Title: SQDG 18:2_18:3

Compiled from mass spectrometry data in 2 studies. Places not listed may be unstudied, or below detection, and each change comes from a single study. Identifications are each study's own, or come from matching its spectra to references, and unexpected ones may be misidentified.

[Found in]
- aerial parts (Arabidopsis thaliana); 1 study
- shoot (Arabidopsis thaliana); 1 study
- fruit (Fragaria x ananassa); 1 study
- leaf (Lactuca sativa); 1 study
- leaf (Ocimum basilicum); 1 study
- aerial parts (Oryza sativa); 1 study
- aerial parts (Solanum melongena); 1 study